**Rattus norvegicus Fmo5 (Flavin-containing monooxygenase 5)**

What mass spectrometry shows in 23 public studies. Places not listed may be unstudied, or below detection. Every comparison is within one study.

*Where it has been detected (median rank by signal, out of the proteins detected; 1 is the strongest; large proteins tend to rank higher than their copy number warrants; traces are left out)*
* primary hepatocytes  #430 of 2200 (1 study)
* liver  #520 of 3000 (14 studies, middle half 340 to 750)
* liver microtissues  #490 of 880 (1 study)
* kidney tubules  #1300 of 5900 (1 study)
* glomerulus  #1900 of 6200 (1 study)
* Sertoli cells  #1700 of 4400 (1 study)
* kidney  #1900 of 5100 (4 studies, 1300 to 2900)
* lung  #2200 of 6400 (2 studies, 1800 to 2500)
* neurointermediate lobe of pituitary  #5200 of 7800 (1 study)

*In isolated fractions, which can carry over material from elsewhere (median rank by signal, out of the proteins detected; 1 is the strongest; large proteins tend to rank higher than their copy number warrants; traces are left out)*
* liver, microsomes  #260 of 5400 (1 study)

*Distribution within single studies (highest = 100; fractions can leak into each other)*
* liver 100, kidney 12, lung 6, testis 1

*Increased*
* bile acid diet (1% w/w, 10 days) vs control diet [colonic epithelial cells isolated from male Wistar Munich rats]: 1.5x (n=5)

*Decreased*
* low-dose disulfiram vs control diet [liver of adult male Sprague-Dawley rats fed a standard diet]: 1.6x (n=8)
* high-dose disulfiram vs control diet [liver of adult male Sprague-Dawley rats fed a standard diet]: 2.2x (n=8)
* pregnancy (day 18 of gestation) vs non-pregnant [liver of adult female Wistar rats]: 2.1x (n=7)
* ZSF1 obese HFpEF vs WKY control [liver of rats]: 2.7x (n=5)

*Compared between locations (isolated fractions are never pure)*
* brain vs liver [Rattus norvegicus]: quantified only in liver (n=3)
* kidney vs lung [Rattus norvegicus]: 2.2x higher (n=8, technical repeats)
* kidney vs liver [Rattus norvegicus]: 4.8x lower (n=3)
* testis vs liver [Rattus norvegicus]: quantified only in liver (n=3)